# ctsa-3.1 – Serine carboxypeptidase ctsa-3.1, Caenorhabditis elegans

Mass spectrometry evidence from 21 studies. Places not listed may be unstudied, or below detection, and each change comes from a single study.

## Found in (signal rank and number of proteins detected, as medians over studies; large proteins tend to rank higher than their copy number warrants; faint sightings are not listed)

- intestine: no. 360 of 2100 (1 study)
- young adult: no. 660 of 4900 (3 studies, 580 to 1700)
- L4 larva: no. 1200 of 3800 (2 studies, 1100 to 1300)
- whole body: no. 1600 of 5200 (6 studies, 1100 to 3800)
- whole animal: no. 1900 of 5000 (3 studies, 1800 to 2000)
- larva: no. 1800 of 3300 (1 study)
- whole organism: no. 2300 of 4500 (5 studies, 1000 to 2400)
- gravid adult: no. 2200 of 3400 (1 study)

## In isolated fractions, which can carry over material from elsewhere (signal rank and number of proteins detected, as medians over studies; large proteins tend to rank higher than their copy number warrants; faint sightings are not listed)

- L4 larva, mitochondria: no. 1700 of 5900 (1 study)

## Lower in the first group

- day 5 vs day 1 of adulthood, wild type [whole adult C. elegans worms]: 1.9× (n=4)
- day 15 vs day 1 of adulthood, wild type [whole adult C. elegans worms]: 2.3× (n=4)
- tif-1A RNAi vs control RNAi at adult day 12 [whole adult Caenorhabditis elegans worms fed E. coli HT115]: 1.7× (n=5)
- adult day 12 vs adult day 2, both control RNAi [whole adult Caenorhabditis elegans worms fed E. coli HT115]: 1.8× (n=5)
- cisplatin (300 ug/ml, 6 h) vs untreated [1-day-old adult Caenorhabditis elegans wild-type worms]: 1.3× (n=4)
- cisplatin (300 ug/ml, 6 h) vs untreated, in sek-1 mutants [1-day-old adult Caenorhabditis elegans sek-1 mutant worms]: 1.6× (n=4)

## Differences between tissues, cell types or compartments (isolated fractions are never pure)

- gonad vs intestine, single-worm tissue [Caenorhabditis elegans]: quantified only in intestine, 1 worm (n=6)
- gonad vs intestine, tissue pooled from five worms [Caenorhabditis elegans]: quantified only in intestine, 5 worms (n=4)